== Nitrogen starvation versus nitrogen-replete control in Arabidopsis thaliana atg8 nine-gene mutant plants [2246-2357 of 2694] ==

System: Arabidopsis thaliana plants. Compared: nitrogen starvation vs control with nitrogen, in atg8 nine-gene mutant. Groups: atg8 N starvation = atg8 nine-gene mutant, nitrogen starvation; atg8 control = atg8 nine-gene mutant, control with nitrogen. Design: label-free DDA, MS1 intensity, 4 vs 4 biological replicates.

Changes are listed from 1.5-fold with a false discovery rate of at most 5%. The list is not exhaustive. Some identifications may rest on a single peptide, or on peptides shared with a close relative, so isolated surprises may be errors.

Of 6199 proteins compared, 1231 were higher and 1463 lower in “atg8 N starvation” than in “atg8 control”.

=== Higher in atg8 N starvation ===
{"gene": "LIP5", "name": "Protein HOMOLOG OF MAMMALIAN LYST-INTERACTING PROTEIN 5", "fold": "1.6x", "same direction in": "4/4", "q": 0.009}
{"gene": "ACX1", "name": "Peroxisomal acyl-coenzyme A oxidase 1", "fold": "1.6x", "same direction in": "4/4", "q": "1e-05"}
{"gene": "At1g17330", "name": "cyclic nucleotidedependent phosphodiesterase 1", "fold": "1.6x", "same direction in": "4/4", "q": 0.04}
{"gene": "FLA7", "name": "Fasciclin-like arabinogalactan protein 7", "fold": "1.6x", "same direction in": "4/4", "q": 0.0001}
{"gene": "RABD2A", "name": "Ras-related protein RABD2a", "fold": "1.6x", "same direction in": "4/4", "q": 0.0001}
{"gene": "NTR2", "name": "Thioredoxin reductase 2", "fold": "1.6x", "same direction in": "4/4", "q": "1e-05"}
{"gene": "UGP2", "name": "UTP--glucose-1-phosphate uridylyltransferase 2", "fold": "1.6x", "same direction in": "4/4", "q": "8e-06"}
{"gene": "GSTZ1", "name": "Glutathione S-transferase Z1", "fold": "1.6x", "same direction in": "4/4", "q": "8e-05"}
{"gene": "SMT2", "name": "24-methylenesterol C-methyltransferase 2", "fold": "1.6x", "same direction in": "4/4", "q": 0.006}
{"gene": "At4g29490", "name": "Xaa-Pro dipeptidase", "fold": "1.6x", "same direction in": "4/4", "q": 0.002}
{"gene": "ACT2", "name": "Actin-2", "fold": "1.6x", "same direction in": "4/4", "q": "2e-05"}
{"gene": "VTE6", "name": "Protein VTE6, chloroplastic", "fold": "1.6x", "same direction in": "4/4", "q": 0.04}
{"gene": "AAO2", "name": "Indole-3-acetaldehyde oxidase", "fold": "1.6x", "same direction in": "4/4", "q": "8e-06"}
{"gene": "PRA1F3", "name": "PRA1 family protein F3", "fold": "1.6x", "same direction in": "4/4", "q": 0.002}
{"gene": "RBSK", "name": "Ribokinase", "fold": "1.6x", "same direction in": "4/4", "q": 0.0003}
{"gene": "At5g07830", "name": "Heparanase-like protein 1", "fold": "1.6x", "same direction in": "4/4", "q": 0.006}
{"gene": "At3g60910", "name": "S-adenosyl-L-methionine-dependent methyltransferases superfamily protein", "fold": "1.6x", "same direction in": "4/4", "q": 0.02}
{"gene": "ALDH2C4", "name": "Aldehyde dehydrogenase family 2 member C4", "fold": "1.6x", "same direction in": "4/4", "q": "3e-06"}
{"gene": "CXE13", "name": "Probable carboxylesterase 13", "fold": "1.6x", "same direction in": "4/4", "q": 0.006}
{"gene": "DBR4", "name": "Double-stranded RNA-binding protein 4", "fold": "1.6x", "same direction in": "4/4", "q": 0.02}
{"gene": "At1g23130", "name": "At1g23130/T26J12_10", "fold": "1.6x", "same direction in": "4/4", "q": 0.001}
{"gene": "UGT75B2", "name": "UDP-glycosyltransferase 75B2", "fold": "1.6x", "same direction in": "4/4", "q": 0.008}
{"gene": "HSBP", "name": "Heat shock factor-binding protein", "fold": "1.6x", "same direction in": "4/4", "q": 0.0007}
{"gene": "At5g16940", "name": "Carbon-sulfur lyase", "fold": "1.6x", "same direction in": "4/4", "q": 0.003}
{"gene": "At2g30930", "name": "Expressed protein", "fold": "1.6x", "same direction in": "4/4", "q": "3e-05"}
{"gene": "ABCC14", "name": "ABC transporter C family member 14", "fold": "1.6x", "same direction in": "4/4", "q": 0.001}
{"gene": "At1g55090", "name": "Glutamine-dependent NAD(+) synthetase", "fold": "1.6x", "same direction in": "4/4", "q": "2e-05"}
{"gene": "MNS3", "name": "Mannosyl-oligosaccharide 1,2-alpha-mannosidase MNS3", "fold": "1.6x", "same direction in": "4/4", "q": 0.03}
{"gene": "NUDT1", "name": "Nudix hydrolase 1", "fold": "1.6x", "same direction in": "4/4", "q": 0.002}
{"gene": "GSTF10", "name": "Glutathione S-transferase F10", "fold": "1.6x", "same direction in": "4/4", "q": "1e-05"}
{"gene": "YIP4B", "name": "Protein YIP4b", "fold": "1.6x", "same direction in": "4/4", "q": 0.002}
{"gene": "APUM5", "name": "Pumilio homolog 5", "fold": "1.6x", "same direction in": "4/4", "q": "8e-05"}
{"gene": "PSD3", "name": "Phosphatidylserine decarboxylase proenzyme 3", "fold": "1.5x", "same direction in": "4/4", "q": 0.0003}
{"gene": "MTHFR2", "name": "Methylenetetrahydrofolate reductase (NADH) 2", "fold": "1.5x", "same direction in": "4/4", "q": "7e-06"}
{"gene": "LBD41", "name": "LOB domain-containing protein 41", "fold": "1.5x", "same direction in": "4/4", "q": 0.03}
{"gene": "ARD3", "name": "Acireductone dioxygenase 3", "fold": "1.5x", "same direction in": "4/4", "q": "2e-05"}
{"gene": "At2g46140", "name": "Desiccation-related protein At2g46140", "fold": "1.5x", "same direction in": "4/4", "q": 0.0002}
{"gene": "PP2A3", "name": "Serine/threonine-protein phosphatase PP2A-3 catalytic subunit", "fold": "1.5x", "same direction in": "4/4", "q": 0.004}
{"gene": "HOL3", "name": "Probable thiol methyltransferase 2", "fold": "1.5x", "same direction in": "4/4", "q": 0.0001}
{"gene": "ENODL15", "name": "Early nodulin-like protein 15", "fold": "1.5x", "same direction in": "4/4", "q": 0.0005}
{"gene": "MUR1", "name": "GDP-mannose 4,6 dehydratase 2", "fold": "1.5x", "same direction in": "4/4", "q": "3e-05"}
{"gene": "CML42", "name": "Calcium-binding protein CML42", "fold": "1.5x", "same direction in": "4/4", "q": 0.0006}
{"gene": "At1g75680", "name": "Endoglucanase 10", "fold": "1.5x", "same direction in": "4/4", "q": 0.002}
{"gene": "PME17", "name": "Probable pectinesterase/pectinesterase inhibitor 17", "fold": "1.5x", "same direction in": "4/4", "q": 0.01}
{"gene": "At5g42720", "name": "Beta-1,3-glucanase-like protein", "fold": "1.5x", "same direction in": "4/4", "q": 0.04}
{"gene": "ERABP1", "name": "Auxin-binding protein 1", "fold": "1.5x", "same direction in": "4/4", "q": 0.002}
{"gene": "ACO3", "name": "Aconitate hydratase 3, mitochondrial", "fold": "1.5x", "same direction in": "4/4", "q": "3e-06"}
{"gene": "UBC13", "name": "Ubiquitin-conjugating enzyme E2 13", "fold": "1.5x", "same direction in": "4/4", "q": 0.001}
{"gene": "AT3G12480.1", "name": "nuclear factor Y, subunit C11", "fold": "1.5x", "same direction in": "4/4", "q": 0.03}
{"gene": "AGT2", "name": "Alanine--glyoxylate aminotransferase 2 homolog 1, mitochondrial", "fold": "1.5x", "same direction in": "4/4", "q": "4e-05"}
{"gene": "At2g31390", "name": "Probable fructokinase-1", "fold": "1.5x", "same direction in": "4/4", "q": "3e-05"}
{"gene": "SEC23B", "name": "Protein transport protein SEC23 B", "fold": "1.5x", "same direction in": "4/4", "q": 0.0001}
{"gene": "SPP2", "name": "Probable sucrose-phosphatase 2", "fold": "1.5x", "same direction in": "4/4", "q": "1e-05"}
{"gene": "ALDH2B4", "name": "Aldehyde dehydrogenase family 2 member B4, mitochondrial", "fold": "1.5x", "same direction in": "4/4", "q": "2e-06"}
{"gene": "TRX2", "name": "Thioredoxin H2", "fold": "1.5x", "same direction in": "4/4", "q": 0.002}
{"gene": "ML5", "name": "Protein MEI2-like 5", "fold": "1.5x", "same direction in": "4/4", "q": 0.03}

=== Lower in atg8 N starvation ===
{"symbol": "At3g17770", "protein": "At3g17770", "fold": "1.8x", "same direction in": "4/4", "q": "4e-06"}
{"symbol": "AT5G50310.1", "protein": "", "fold": "1.8x", "same direction in": "4/4", "q": 0.02}
{"symbol": "PMDH2", "protein": "Malate dehydrogenase 2, peroxisomal", "fold": "1.8x", "same direction in": "4/4", "q": 0.0001}
{"symbol": "RH8", "protein": "DEAD-box ATP-dependent RNA helicase 8", "fold": "1.8x", "same direction in": "4/4", "q": 0.0006}
{"symbol": "At2g25240", "protein": "Serpin-Z10", "fold": "1.8x", "same direction in": "4/4", "q": 0.04}
{"symbol": "At5g02160", "protein": "FtsH5 Interacting Protein", "fold": "1.8x", "same direction in": "4/4", "q": 0.003}
{"symbol": "FEY", "protein": "Dehydrogenase/reductase SDR family member FEY", "fold": "1.8x", "same direction in": "4/4", "q": 0.003}
{"symbol": "IBR3", "protein": "Probable acyl-CoA dehydrogenase IBR3", "fold": "1.8x", "same direction in": "4/4", "q": 0.0008}
{"symbol": "At1g52810", "protein": "2-oxoglutarate (2OG) and Fe(II)-dependent oxygenase superfamily protein", "fold": "1.8x", "same direction in": "4/4", "q": 0.0002}
{"symbol": "TIM22-2", "protein": "Chloroplastic import inner membrane translocase subunit TIM22-2", "fold": "1.8x", "same direction in": "4/4", "q": 0.0001}
{"symbol": "BCA2", "protein": "Beta carbonic anhydrase 2, chloroplastic", "fold": "1.8x", "same direction in": "4/4", "q": 0.0003}
{"symbol": "At5g15760", "protein": "Small ribosomal subunit protein cS23y", "fold": "1.8x", "same direction in": "4/4", "q": 0.04}
{"symbol": "ELC", "protein": "Protein ELC", "fold": "1.8x", "same direction in": "4/4", "q": 0.003}
{"symbol": "At5g61530", "protein": "Uncharacterized Rho GTPase-activating protein At5g61530", "fold": "1.8x", "same direction in": "4/4", "q": 0.01}
{"symbol": "RABA1A", "protein": "Ras-related protein RABA1a", "fold": "1.8x", "same direction in": "4/4", "q": "2e-05"}
{"symbol": "CuAOzeta", "protein": "Amine oxidase [copper-containing] zeta, peroxisomal", "fold": "1.8x", "same direction in": "4/4", "q": "3e-05"}
{"symbol": "GLP2A", "protein": "Germin-like protein subfamily 1 member 18", "fold": "1.8x", "same direction in": "4/4", "q": 0.001}
{"symbol": "DGAT2", "protein": "Diacylglycerol O-acyltransferase 2", "fold": "1.8x", "same direction in": "3/3", "q": 0.05}
{"symbol": "At1g52510", "protein": "(thale cress) hypothetical protein", "fold": "1.8x", "same direction in": "4/4", "q": 0.01}
{"symbol": "CAT9", "protein": "Cationic amino acid transporter 9, chloroplastic", "fold": "1.8x", "same direction in": "4/4", "q": 0.008}
{"symbol": "AT1G66410.1", "protein": "calmodulin 4, CALMODULIN 4", "fold": "1.8x", "same direction in": "4/4", "q": 0.01}
{"symbol": "At5g22100", "protein": "Probable RNA 3'-terminal phosphate cyclase-like protein", "fold": "1.8x", "same direction in": "3/3", "q": 0.05}
{"symbol": "RPT1B", "protein": "26S proteasome regulatory subunit 7 homolog B", "fold": "1.8x", "same direction in": "4/4", "q": 0.009}
{"symbol": "At3g63540", "protein": "Thylakoid lumenal 19 kDa protein, chloroplastic", "fold": "1.8x", "same direction in": "4/4", "q": "3e-05"}
{"symbol": "PTAC16", "protein": "Protein PLASTID TRANSCRIPTIONALLY ACTIVE 16, chloroplastic", "fold": "1.8x", "same direction in": "4/4", "q": 0.001}
{"symbol": "At1g07940", "protein": "Elongation factor 1-alpha", "fold": "1.8x", "same direction in": "4/4", "q": "9e-05"}
{"symbol": "DRP1E", "protein": "Phragmoplastin DRP1E", "fold": "1.8x", "same direction in": "4/4", "q": 0.0003}
{"symbol": "At1g08220", "protein": "AT1G08220-like protein", "fold": "1.8x", "same direction in": "4/4", "q": 0.01}
{"symbol": "AT3G01740.1", "protein": "", "fold": "1.8x", "same direction in": "4/4", "q": 0.04}
{"symbol": "ACP1", "protein": "Acyl carrier protein 1, chloroplastic", "fold": "1.8x", "same direction in": "4/4", "q": 0.01}
{"symbol": "DRP2B", "protein": "Dynamin-2B", "fold": "1.8x", "same direction in": "4/4", "q": 0.0004}
{"symbol": "rps8", "protein": "Small ribosomal subunit protein uS8c", "fold": "1.8x", "same direction in": "4/4", "q": 0.0001}
{"symbol": "At5g24165", "protein": "(thale cress) hypothetical protein", "fold": "1.8x", "same direction in": "4/4", "q": 0.001}
{"symbol": "TRB3", "protein": "Telomere repeat-binding factor 3", "fold": "1.8x", "same direction in": "4/4", "q": 0.03}
{"symbol": "At2g28790", "protein": "Pathogenesis-related thaumatin superfamily protein", "fold": "1.8x", "same direction in": "4/4", "q": 0.02}
{"symbol": "SAMC1", "protein": "S-adenosylmethionine carrier 1, chloroplastic/mitochondrial", "fold": "1.8x", "same direction in": "4/4", "q": 0.01}
{"symbol": "DCAF1", "protein": "DDB1- and CUL4-associated factor homolog 1", "fold": "1.8x", "same direction in": "4/4", "q": 0.03}
{"symbol": "At3g25750", "protein": "Putative F-box protein At3g25750", "fold": "1.8x", "same direction in": "4/4", "q": 0.002}
{"symbol": "PAT04", "protein": "Probable protein S-acyltransferase 4", "fold": "1.8x", "same direction in": "4/4", "q": 0.007}
{"symbol": "At5g38940", "protein": "Germin-like protein subfamily 1 member 11", "fold": "1.8x", "same direction in": "4/4", "q": 0.0005}
{"symbol": "At2g21385", "protein": "unknown protein.", "fold": "1.8x", "same direction in": "4/4", "q": "2e-05"}
{"symbol": "At4g08350", "protein": "Putative transcription elongation factor SPT5 homolog 1", "fold": "1.8x", "same direction in": "4/4", "q": 0.0002}
{"symbol": "STIC2", "protein": "Nucleoid-associated protein At2g24020, chloroplastic", "fold": "1.8x", "same direction in": "4/4", "q": "3e-06"}
{"symbol": "psaD1", "protein": "Photosystem I reaction center subunit II-1, chloroplastic", "fold": "1.8x", "same direction in": "4/4", "q": "3e-05"}
{"symbol": "At4g08310", "protein": "AT4G08310 protein", "fold": "1.8x", "same direction in": "4/4", "q": 0.002}
{"symbol": "GPAT9", "protein": "Glycerol-3-phosphate acyltransferase 9", "fold": "1.8x", "same direction in": "4/4", "q": 0.02}
{"symbol": "HMGB5", "protein": "High mobility group B protein 5", "fold": "1.8x", "same direction in": "4/4", "q": 0.005}
{"symbol": "LHCA2", "protein": "Photosystem I chlorophyll a/b-binding protein 2, chloroplastic", "fold": "1.8x", "same direction in": "4/4", "q": 0.0008}
{"symbol": "RBCX2", "protein": "Chaperonin-like RbcX protein 2, chloroplastic", "fold": "1.8x", "same direction in": "4/4", "q": 0.001}
{"symbol": "PAP17", "protein": "Purple acid phosphatase 17", "fold": "1.8x", "same direction in": "4/4", "q": 0.0007}
{"symbol": "REIL2", "protein": "Cytoplasmic 60S subunit biogenesis factor REI1 homolog 2", "fold": "1.8x", "same direction in": "4/4", "q": 0.03}
{"symbol": "POT4", "protein": "Potassium transporter 4", "fold": "1.8x", "same direction in": "4/4", "q": 0.002}
{"symbol": "RIBA3", "protein": "Monofunctional riboflavin biosynthesis protein RIBA 3, chloroplastic", "fold": "1.8x", "same direction in": "4/4", "q": 0.004}
{"symbol": "At5g27990", "protein": "Pre-rRNA-processing protein TSR2", "fold": "1.8x", "same direction in": "4/4", "q": 0.0001}
{"symbol": "STR4", "protein": "Rhodanese-like domain-containing protein 4, chloroplastic", "fold": "1.8x", "same direction in": "4/4", "q": "9e-05"}
{"symbol": "APF2", "protein": "Aspartyl protease family protein 2", "fold": "1.8x", "same direction in": "4/4", "q": 0.0002}